== Human SGBS adipocytes exposed to 10 µM tetrabromobisphenol S for 4 days versus DMSO vehicle (1 to 290 of 581) ==

Cells of the human SGBS preadipocyte strain were differentiated into adipocytes and then exposed to tetrabromobisphenol S (TBBPS), a brominated analogue of bisphenol S used as a flame retardant. The comparison is with DMSO vehicle over the same 4 days. Halogenated bisphenols are suspected metabolic disruptors, and some of them can activate PPARγ, the master regulator of adipocyte gene expression.

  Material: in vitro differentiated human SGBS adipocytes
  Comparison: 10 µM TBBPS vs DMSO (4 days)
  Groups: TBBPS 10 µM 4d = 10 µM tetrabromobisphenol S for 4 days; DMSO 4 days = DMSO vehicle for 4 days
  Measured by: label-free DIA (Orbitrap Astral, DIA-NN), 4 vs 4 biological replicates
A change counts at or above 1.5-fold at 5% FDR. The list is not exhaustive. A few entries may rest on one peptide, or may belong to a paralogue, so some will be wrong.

Of 8188 proteins tested, 235 were higher and 346 lower in “TBBPS 10 µM 4d” than in “DMSO 4 days”.

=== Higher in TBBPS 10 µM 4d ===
Ras-related protein Rab-19 (RAB19): 8-fold, 4/4 agree; Phosphoenolpyruvate carboxykinase, cytosolic [GTP] (PCK1): 7.9-fold, 4/4 agree; [Pyruvate dehydrogenase (acetyl-transferring)] kinase isozyme 4, mitochondrial (PDK4): 6-fold, 4/4 agree; Perilipin-5 (PLIN5): 5.8-fold, 4/4 agree; Lipoprotein lipase (LPL): 5.5-fold, 4/4 agree; Synaptic vesicle glycoprotein 2A (SV2A): 4.7-fold, 4/4 agree; Kelch-like protein 31 (KLHL31): 4.3-fold, 4/4 agree; Interleukin-1 beta (IL1B): 4.3-fold, 4/4 agree; Plakophilin-2 (PKP2): 4.2-fold, 4/4 agree; Fatty acyl-CoA reductase 2 (FAR2): 4-fold, 4/4 agree; Neurexophilin-4 (NXPH4): 3.8-fold, 4/4 agree; 2'-5'-oligoadenylate synthase-like protein (OASL): 3.8-fold, 4/4 agree; UPF0449 protein C19orf25 (C19orf25): 3.8-fold, 4/4 agree; 2'-5'-oligoadenylate synthase 1 (OAS1): 3.7-fold, 4/4 agree; E3 ubiquitin-protein ligase RNF125 (RNF125): 3.7-fold, 4/4 agree; Melanoma-associated antigen D4 (MAGED4): 3.6-fold, 4/4 agree; Kelch-like protein 25 (KLHL25): 3.4-fold, 4/4 agree; Coiled-coil-helix-coiled-coil-helix domain-containing protein 10, mitochondrial (CHCHD10): 3.3-fold, 4/4 agree; Angiopoietin-related protein 4 (ANGPTL4): 3.3-fold, 4/4 agree; Vitamin K-dependent protein S (PROS1): 3.3-fold, 4/4 agree; PDZ domain-containing protein 2 (PDZD2): 3.3-fold, 4/4 agree; Frizzled-4 (FZD4): 3.1-fold, 4/4 agree; Adiponectin (ADIPOQ): 3-fold, 4/4 agree; E3 ubiquitin ligase TRAF3IP2 (TRAF3IP2): 3-fold, 4/4 agree; Organic cation/carnitine transporter 2 (SLC22A5): 2.9-fold, 4/4 agree; Syntaxin-11 (STX11): 2.9-fold, 4/4 agree; Ficolin-1 (FCN1): 2.9-fold, 4/4 agree; A-kinase anchor protein 1, mitochondrial (AKAP1): 2.9-fold, 4/4 agree; Coiled-coil domain-containing protein 85B (CCDC85B): 2.8-fold, 4/4 agree.
Hydroxycarboxylic acid receptor 3 (HCAR3): 2.8-fold, 4/4 agree; RNA-binding protein 24 (RBM24): 2.8-fold, 4/4 agree; Oxidative stress-induced growth inhibitor 1 (OSGIN1): 2.7-fold, 4/4 agree; Palmdelphin (PALMD): 2.7-fold, 4/4 agree; Granule associated Rac and RHOG effector protein 1 (GARRE1): 2.7-fold, 4/4 agree; Glycerol-3-phosphate acyltransferase 3 (GPAT3): 2.6-fold, 4/4 agree; Platelet endothelial cell adhesion molecule (PECAM1): 2.6-fold, 4/4 agree; Metalloprotease TIKI1 (TRABD2A): 2.6-fold, 4/4 agree; Phosphatidylcholine:ceramide cholinephosphotransferase 2 (SGMS2): 2.6-fold, 2/2 agree; Stonin-1 (STON1): 2.5-fold, 4/4 agree; Mitochondrial import inner membrane translocase subunit Tim13 (TIMM13): 2.5-fold, 4/4 agree; Electrogenic sodium bicarbonate cotransporter 1 (SLC4A4): 2.5-fold, 4/4 agree; Serine/threonine-protein kinase Sgk2 (SGK2): 2.5-fold, 4/4 agree; FK506-binding protein-like (FKBPL): 2.5-fold, 4/4 agree; Seipin (BSCL2): 2.5-fold, 4/4 agree; Gamma-butyrobetaine dioxygenase (BBOX1): 2.5-fold, 4/4 agree; Perilipin-4 (PLIN4): 2.4-fold, 4/4 agree; Tumor necrosis factor receptor superfamily member 21 (TNFRSF21): 2.4-fold, 4/4 agree; 6-phosphofructo-2-kinase/fructose-2,6-bisphosphatase 3 (PFKFB3): 2.4-fold, 4/4 agree; Tubulin-specific chaperone A (TBCA): 2.4-fold, 4/4 agree; MAPK regulated corepressor interacting protein 2 (MCRIP2): 2.4-fold, 4/4 agree; Vacuolar ATPase assembly protein VMA22 (VMA22): 2.4-fold, 4/4 agree; Long-chain fatty acid transport protein 3 (SLC27A3): 2.4-fold, 4/4 agree; Transmembrane protein 35B (TMEM35B): 2.3-fold, 4/4 agree; Immunity-related GTPase family Q protein (IRGQ): 2.3-fold, 4/4 agree; Solute carrier family 22 member 3 (SLC22A3): 2.3-fold, 4/4 agree; Rho GTPase-activating protein 32 (ARHGAP32): 2.2-fold, 4/4 agree; Protein NATD1 (NATD1): 2.2-fold, 4/4 agree; U6 snRNA-associated Sm-like protein LSm7 (LSM7): 2.2-fold, 4/4 agree.
RNA polymerase II elongation factor ELL (ELL): 2.2-fold, 4/4 agree; (Lyso)-N-acylphosphatidylethanolamine lipase (ABHD4): 2.2-fold, 4/4 agree; Mapk-regulated corepressor-interacting protein 1 (MCRIP1): 2.2-fold, 4/4 agree; Growth hormone receptor (GHR): 2.2-fold, 4/4 agree; Alkylglycerol monooxygenase (AGMO): 2.1-fold, 4/4 agree; Melanocortin-2 receptor accessory protein (MRAP): 2.1-fold, 4/4 agree; Retrotransposon-derived protein PEG10 (PEG10): 2.1-fold, 4/4 agree; Voltage-gated potassium channel subunit beta-1 (KCNAB1): 2.1-fold, 4/4 agree; Glutaredoxin-2, mitochondrial (GLRX2): 2.1-fold, 4/4 agree; Monocyte to macrophage differentiation factor (MMD): 2.1-fold, 4/4 agree; Ras-related protein Rab-20 (RAB20): 2.1-fold, 4/4 agree; Hydroxycarboxylic acid receptor 2 (HCAR2): 2.1-fold, 4/4 agree; Regulatory solute carrier protein family 1 member 1 (RSC1A1): 2.1-fold, 4/4 agree; SRC kinase signaling inhibitor 1 (SRCIN1): 2.1-fold, 4/4 agree; Myocardial zonula adherens protein (MYZAP): 2.1-fold, 4/4 agree; Mitogen-activated protein kinase kinase kinase 3 (MAP3K3): 2.1-fold, 3/3 agree; CCAAT/enhancer-binding protein alpha (CEBPA): 2.1-fold, 4/4 agree; Tetraspanin-3 (TSPAN3): 2.1-fold, 4/4 agree; MRG/MORF4L-binding protein (MRGBP): 2.1-fold, 4/4 agree; Alanine aminotransferase 2 (GPT2): 2.1-fold, 4/4 agree; Apolipoprotein L6 (APOL6): 2.1-fold, 4/4 agree; Alpha/beta-tubulin-N-acetyltransferase 9 (NAT9): 2-fold, 4/4 agree; Neuron navigator 1 (NAV1): 2-fold, 4/4 agree; LRRN4 C-terminal-like protein (LRRN4CL): 2-fold, 4/4 agree; Protein phosphatase 1 regulatory subunit 14B (PPP1R14B): 2-fold, 4/4 agree; Dual specificity calcium/calmodulin-dependent 3',5'-cyclic nucleotide phosphodiesterase 1B (PDE1B): 2-fold, 4/4 agree; Ubiquinol-cytochrome c reductase complex assembly factor 6 (UQCC6): 2-fold, 4/4 agree; Transcription initiation factor TFIID subunit 10 (TAF10): 2-fold, 4/4 agree; S-methylmethionine--homocysteine S-methyltransferase BHMT2 (BHMT2): 2-fold, 4/4 agree.
A disintegrin and metalloproteinase with thrombospondin motifs 12 (ADAMTS12): 2-fold, 4/4 agree; 10 kDa heat shock protein, mitochondrial (HSPE1): 2-fold, 4/4 agree; Palmitoyltransferase ZDHHC18 (ZDHHC18): 2-fold, 4/4 agree; Ubiquitin-conjugating enzyme E2 N (UBE2N): 2-fold, 4/4 agree; Glucoside xylosyltransferase 2 (GXYLT2): 2-fold, 4/4 agree; Serine/threonine/tyrosine-interacting protein (STYX): 2-fold, 4/4 agree; Oxysterols receptor LXR-alpha (NR1H3): 2-fold, 4/4 agree; Dehydrodolichyl diphosphate synthase complex subunit DHDDS (DHDDS): 1.9-fold, 4/4 agree; Disintegrin and metalloproteinase domain-containing protein 12 (ADAM12): 1.9-fold, 4/4 agree; Synaptogyrin-2 (SYNGR2): 1.9-fold, 4/4 agree; Thyrotropin-releasing hormone-degrading ectoenzyme (TRHDE): 1.9-fold, 4/4 agree; Protein kinase C delta type (PRKCD): 1.9-fold, 4/4 agree; Ankyrin-3 (ANK3): 1.9-fold, 4/4 agree; Activin receptor type-1B (ACVR1B): 1.9-fold, 3/3 agree; Sperm-associated antigen 1 (SPAG1): 1.9-fold, 4/4 agree; Transducin-like enhancer protein 1 (TLE1): 1.9-fold, 4/4 agree; Transmembrane protein 268 (TMEM268): 1.9-fold, 4/4 agree; Gamma-taxilin (TXLNG): 1.9-fold, 4/4 agree; Pre-mRNA-splicing factor 38A (PRPF38A): 1.9-fold, 4/4 agree; SH2 domain-containing adapter protein B (SHB): 1.8-fold, 4/4 agree; MOB kinase activator 3C (MOB3C): 1.8-fold, 4/4 agree; Protein sprouty homolog 1 (SPRY1): 1.8-fold, 4/4 agree; [Pyruvate dehydrogenase [acetyl-transferring]]-phosphatase 2, mitochondrial (PDP2): 1.8-fold, 4/4 agree; CMP-N-acetylneuraminate-beta-galactosamide-alpha-2,3-sialyltransferase 4 (ST3GAL4): 1.8-fold, 4/4 agree; Pleckstrin homology domain-containing family B member 2 (PLEKHB2): 1.8-fold, 4/4 agree; KN motif and ankyrin repeat domain-containing protein 1 (KANK1): 1.8-fold, 4/4 agree; Matrix metalloproteinase-15 (MMP15): 1.8-fold, 4/4 agree; Protein zyg-11 homolog B (ZYG11B): 1.8-fold, 4/4 agree; Diacylglycerol kinase theta (DGKQ): 1.8-fold, 4/4 agree.
E3 ubiquitin-protein ligase DTX1 (DTX1): 1.8-fold, 4/4 agree; Activating molecule in BECN1-regulated autophagy protein 1 (AMBRA1): 1.8-fold, 4/4 agree; Selenocysteine insertion sequence-binding protein 2-like (SECISBP2L): 1.8-fold, 4/4 agree; Clustered mitochondria protein homolog (CLUH): 1.8-fold, 4/4 agree; cAMP-dependent protein kinase type I-beta regulatory subunit (PRKAR1B): 1.8-fold, 4/4 agree; Tetraspanin-6 (TSPAN6): 1.8-fold, 4/4 agree; ADP-ribosylation factor-like protein 6-interacting protein 1 (ARL6IP1): 1.8-fold, 4/4 agree; Endoplasmic reticulum resident protein 29 (ERP29): 1.8-fold, 4/4 agree; Long-chain-fatty-acid--CoA ligase 4 (ACSL4): 1.8-fold, 4/4 agree; Cytoplasmic aconitate hydratase (ACO1): 1.8-fold, 4/4 agree; Transmembrane and coiled-coil domain-containing protein 6 (TMCO6): 1.8-fold, 4/4 agree; Monocyte differentiation antigen CD14 (CD14): 1.8-fold, 4/4 agree; Folliculin-interacting protein 1 (FNIP1): 1.8-fold, 4/4 agree; Ubiquitin-conjugating enzyme E2 variant 2 (UBE2V2): 1.8-fold, 4/4 agree.

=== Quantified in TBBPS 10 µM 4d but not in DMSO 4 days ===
Pleckstrin homology domain-containing family A member 7 (PLEKHA7): 4/4 replicates; 15-hydroxyprostaglandin dehydrogenase [NAD(+)] (HPGD): 4/4 replicates.

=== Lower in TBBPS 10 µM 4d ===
Tropomyosin alpha-3 chain (TPM3): 7.3-fold, 4/4 agree; Tropomyosin beta chain (TPM2): 5.7-fold, 4/4 agree; HIG1 domain family member 2A, mitochondrial (HIGD2A): 5.3-fold, 2/2 agree; Histone H2A type 1 (H2AC11/H2AC18/H2AC12/…): 4.7-fold, 4/4 agree; Chitinase-3-like protein 1 (CHI3L1): 4.4-fold, 4/4 agree; Gamma-synuclein (SNCG): 4.2-fold, 4/4 agree; Histone H2B type 2-F (H2BC18/H2BC9/H2BC5/…): 4.2-fold, 4/4 agree; Sodium/potassium-transporting ATPase subunit alpha-2 (ATP1A2): 4-fold, 3/3 agree; Tropomyosin alpha-1 chain (TPM1): 4-fold, 4/4 agree; Clusterin (CLU): 4-fold, 4/4 agree; CD59 glycoprotein (CD59): 3.9-fold, 4/4 agree; Limbic system-associated membrane protein (LSAMP): 3.7-fold, 4/4 agree; Tubulin beta-2B chain (TUBB2B): 3.6-fold, 2/2 agree; Periplakin (PPL): 3.5-fold, 4/4 agree.
Laminin subunit beta-3 (LAMB3): 3.4-fold, 4/4 agree; Protein FAM110B (FAM110B): 3.4-fold, 3/3 agree; Krueppel-like factor 13 (KLF13): 3.3-fold, 4/4 agree; Glutathione S-transferase A4 (GSTA4): 3.3-fold, 4/4 agree; Drebrin (DBN1): 3.3-fold, 4/4 agree; Nuclear factor of activated T-cells, cytoplasmic 1 (NFATC1): 3.1-fold, 4/4 agree; Serglycin (SRGN): 2.9-fold, 4/4 agree; Allergin-1 (MILR1): 2.9-fold, 2/2 agree; Syncoilin (SYNC): 2.8-fold, 4/4 agree; Protein FAM210B, mitochondrial (FAM210B): 2.8-fold, 4/4 agree; Contactin-associated protein 1 (CNTNAP1): 2.8-fold, 4/4 agree; Kinesin light chain 3 (KLC3): 2.8-fold, 4/4 agree; E3 ubiquitin-protein ligase TRIM22 (TRIM22): 2.7-fold, 4/4 agree; Complement component 1 Q subcomponent-binding protein, mitochondrial (C1QBP): 2.7-fold, 4/4 agree.
Epidermal growth factor receptor kinase substrate 8-like protein 2 (EPS8L2): 2.7-fold, 4/4 agree; Cytochrome b5 type B (CYB5B): 2.6-fold, 4/4 agree; Carbonic anhydrase 12 (CA12): 2.6-fold, 4/4 agree; Endoglin (ENG): 2.6-fold, 4/4 agree; Complement C1r subcomponent-like protein (C1RL): 2.6-fold, 3/3 agree; Proteasome subunit alpha type-5 (PSMA5): 2.6-fold, 4/4 agree; Matrix remodeling-associated protein 8 (MXRA8): 2.6-fold, 4/4 agree; Tensin-2 (TNS2): 2.6-fold, 4/4 agree; ER lumen protein-retaining receptor 3 (KDELR3): 2.6-fold, 4/4 agree; Nidogen-2 (NID2): 2.5-fold, 4/4 agree; Collagen alpha-1(XV) chain (COL15A1): 2.5-fold, 4/4 agree; Matrilin-2 (MATN2): 2.5-fold, 4/4 agree; NADH dehydrogenase [ubiquinone] 1 alpha subcomplex subunit 1 (NDUFA1): 2.5-fold, 2/2 agree; Sterol 26-hydroxylase, mitochondrial (CYP27A1): 2.4-fold, 4/4 agree.
Neuroblast differentiation-associated protein AHNAK (AHNAK): 2.4-fold, 4/4 agree; Histone H4 (H4C1): 2.4-fold, 4/4 agree; Cytoglobin (CYGB): 2.4-fold, 4/4 agree; Protein NOXP20 (FAM114A1): 2.4-fold, 4/4 agree; Protein sel-1 homolog 3 (SEL1L3): 2.4-fold, 4/4 agree; Metalloreductase STEAP3 (STEAP3): 2.4-fold, 4/4 agree; Sodium/hydrogen exchanger 9 (SLC9A9): 2.4-fold, 4/4 agree; Histone H3-7 (H3-7): 2.4-fold, 4/4 agree; Mas-related G-protein coupled receptor member F (MRGPRF): 2.4-fold, 4/4 agree; ATP-binding cassette sub-family A member 6 (ABCA6): 2.4-fold, 4/4 agree; Interferon-induced transmembrane protein 3 (IFITM3): 2.4-fold, 4/4 agree; Plexin-D1 (PLXND1): 2.3-fold, 4/4 agree; Zinc transporter SLC39A7 (SLC39A7): 2.3-fold, 4/4 agree; RELT-like protein 1 (RELL1): 2.3-fold, 4/4 agree.
Phosphorylase b kinase gamma catalytic chain, skeletal muscle/heart isoform (PHKG1): 2.3-fold, 4/4 agree; Translocating chain-associated membrane protein 2 (TRAM2): 2.3-fold, 3/3 agree; Histone-lysine N-methyltransferase SETD7 (SETD7): 2.3-fold, 4/4 agree; Ubiquinol-cytochrome c reductase complex assembly factor 4 (UQCC4): 2.3-fold, 4/4 agree; Phospholemman (FXYD1): 2.3-fold, 4/4 agree; Neurofascin (NFASC): 2.2-fold, 2/2 agree; CD44 antigen (CD44): 2.2-fold, 4/4 agree; ETS domain-containing transcription factor ERF (ERF): 2.2-fold, 4/4 agree; Protein CREG1 (CREG1): 2.2-fold, 4/4 agree; Fibulin-2 (FBLN2): 2.2-fold, 4/4 agree; Collagen alpha-1(III) chain (COL3A1): 2.2-fold, 4/4 agree; Tumor necrosis factor receptor superfamily member 6 (FAS): 2.2-fold, 4/4 agree; Intraflagellar transport protein 25 homolog (IFT25): 2.2-fold, 4/4 agree; C-type mannose receptor 2 (MRC2): 2.2-fold, 4/4 agree.
Syndecan-4 (SDC4): 2.2-fold, 4/4 agree; Uridine phosphorylase 1 (UPP1): 2.2-fold, 4/4 agree; Adhesion G protein-coupled receptor E5 (ADGRE5): 2.2-fold, 4/4 agree; SH3 and PX domain-containing protein 2B (SH3PXD2B): 2.2-fold, 4/4 agree; Protein phosphatase 1 regulatory subunit 3G (PPP1R3G): 2.2-fold, 4/4 agree; Bax inhibitor 1 (TMBIM6): 2.1-fold, 4/4 agree; Olfactomedin-like protein 3 (OLFML3): 2.1-fold, 3/3 agree; Monocarboxylate transporter 4 (SLC16A3): 2.1-fold, 4/4 agree; Actin filament-associated protein 1-like 1 (AFAP1L1): 2.1-fold, 2/2 agree; Transcription factor Sp3 (SP3): 2.1-fold, 3/3 agree; SPARC (SPARC): 2.1-fold, 4/4 agree; Long-chain-fatty-acid--CoA ligase 6 (ACSL6): 2.1-fold, 4/4 agree; Histone H2A.V (H2AZ2/H2AZ1): 2.1-fold, 4/4 agree; Metalloproteinase inhibitor 4 (TIMP4): 2.1-fold, 4/4 agree.
MICAL-like protein 2 (MICALL2): 2.1-fold, 4/4 agree; Complement C1s subcomponent (C1S): 2.1-fold, 4/4 agree; Adenylate cyclase type 9 (ADCY9): 2.1-fold, 4/4 agree; WD repeat and FYVE domain-containing protein 2 (WDFY2): 2.1-fold, 4/4 agree; Mitogen-activated protein kinase kinase kinase 6 (MAP3K6): 2.1-fold, 4/4 agree; Tetranectin (CLEC3B): 2.1-fold, 4/4 agree; Core histone macro-H2A.2 (MACROH2A2): 2.1-fold, 4/4 agree; AMP deaminase 3 (AMPD3): 2.1-fold, 3/3 agree; Collagen alpha-1(VI) chain (COL6A1): 2.1-fold, 4/4 agree; Sarcosine dehydrogenase, mitochondrial (SARDH): 2.1-fold, 4/4 agree; Alkaline phosphatase, tissue-nonspecific isozyme (ALPL): 2-fold, 4/4 agree; Oxysterol-binding protein-related protein 5 (OSBPL5): 2-fold, 4/4 agree; Sickle tail protein homolog (KIAA1217): 2-fold, 4/4 agree; Coiled-coil domain-containing protein 9B (CCDC9B): 2-fold, 4/4 agree.
ATP-binding cassette sub-family C member 3 (ABCC3): 2-fold, 4/4 agree; All-trans-retinol dehydrogenase [NAD(+)] ADH4 (ADH4): 2-fold, 3/3 agree; Tectonic-1 (TCTN1): 2-fold, 2/2 agree; Myristoylated alanine-rich C-kinase substrate (MARCKS): 2-fold, 4/4 agree; EMILIN-1 (EMILIN1): 2-fold, 4/4 agree; Histone H3.3 (H3-3A): 2-fold, 3/3 agree; Alpha-crystallin B chain (CRYAB): 2-fold, 4/4 agree; Histone-binding protein RBBP4 (RBBP4): 2-fold, 4/4 agree; Major prion protein (PRNP): 2-fold, 4/4 agree; Actin-binding LIM protein 3 (ABLIM3): 2-fold, 4/4 agree; Protein furry homolog (FRY): 2-fold, 4/4 agree; Period circadian protein homolog 1 (PER1): 2-fold, 3/3 agree; Metalloproteinase inhibitor 3 (TIMP3): 2-fold, 4/4 agree; Leucine rich adaptor protein 1-like (LURAP1L): 2-fold, 3/3 agree.
SEC14-like protein 2 (SEC14L2): 2-fold, 4/4 agree; Histone H1.0 (H1-0): 2-fold, 4/4 agree; Protein wntless homolog (WLS): 1.9-fold, 4/4 agree; FH1/FH2 domain-containing protein 1 (FHOD1): 1.9-fold, 4/4 agree; Lysosomal cobalamin transport escort protein LMBD1 (LMBRD1): 1.9-fold, 4/4 agree; Protein disulfide-isomerase (P4HB): 1.9-fold, 4/4 agree; Insulin-like growth factor-binding protein 4 (IGFBP4): 1.9-fold, 4/4 agree; FERM domain-containing protein 6 (FRMD6): 1.9-fold, 4/4 agree; Prosaposin (PSAP): 1.9-fold, 4/4 agree; Fibronectin (FN1): 1.9-fold, 4/4 agree; High mobility group protein B2 (HMGB2): 1.9-fold, 4/4 agree; Nurim (NRM): 1.9-fold, 4/4 agree; Disabled homolog 2 (DAB2): 1.9-fold, 4/4 agree; CD9 antigen (CD9): 1.9-fold, 4/4 agree.
Core histone macro-H2A.1 (MACROH2A1): 1.9-fold, 3/3 agree; Neuron navigator 3 (NAV3): 1.9-fold, 4/4 agree; Collagen alpha-1(XVI) chain (COL16A1): 1.9-fold, 4/4 agree; Band 4.1-like protein 1 (EPB41L1): 1.9-fold, 4/4 agree; Mitochondrial import inner membrane translocase subunit Tim8 A (TIMM8A): 1.9-fold, 4/4 agree.

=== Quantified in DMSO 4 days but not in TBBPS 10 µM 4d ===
Transmembrane protein 100 (TMEM100): 4/4 replicates; Histone H2A type 2-B (H2AC21): 4/4 replicates; Zinc finger protein 830 (ZNF830): 4/4 replicates; Tissue factor pathway inhibitor 2 (TFPI2): 4/4 replicates; Interferon-induced GTP-binding protein Mx2 (MX2): 4/4 replicates; Chondroitin sulfate N-acetylgalactosaminyltransferase 2 (CSGALNACT2): 4/4 replicates; Coiled-coil domain-containing protein 97 (CCDC97): 4/4 replicates; Trafficking protein particle complex subunit 6A (TRAPPC6A): 4/4 replicates; Interferon regulatory factor 2 (IRF2): 4/4 replicates; Chromodomain-helicase-DNA-binding protein 9 (CHD9): 4/4 replicates; Complement C1q tumor necrosis factor-related protein 1 (C1QTNF1): 4/4 replicates.
Sentrin-specific protease 1 (SENP1): 4/4 replicates; Stromal cell-derived factor 1 (CXCL12): 4/4 replicates; Pleckstrin homology domain-containing family A member 4 (PLEKHA4): 4/4 replicates; Calcium/calmodulin-dependent protein kinase type 1D (CAMK1D): 4/4 replicates; Transforming growth factor beta-2 proprotein (TGFB2): 4/4 replicates; Tissue factor pathway inhibitor (TFPI): 4/4 replicates; Sesquipedalian-2 (PHETA2): 4/4 replicates; Glycoprotein Xg (XG): 4/4 replicates; Protein naked cuticle homolog 2 (NKD2): 4/4 replicates; Zinc finger protein 384 (ZNF384): 4/4 replicates; CTD small phosphatase-like protein 2 (CTDSPL2): 4/4 replicates.
Histone deacetylase complex subunit SAP30 (SAP30): 4/4 replicates; BAR/IMD domain-containing adapter protein 2-like 1 (BAIAP2L1): 4/4 replicates; Krueppel-like factor 10 (KLF10): 4/4 replicates; Actin, cytoplasmic 1 (ACTB): 4/4 replicates; Interferon-induced protein 44 (IFI44): 4/4 replicates.

Many of the strongest increases are classic PPARγ target genes in fat cells, including PCK1, PDK4, PLIN5, LPL, ANGPTL4 and ADIPOQ, which points to an agonist-like effect resembling rosiglitazone. Tropomyosins TPM1, TPM2 and TPM3 are among the largest decreases, and core histones are also lower overall.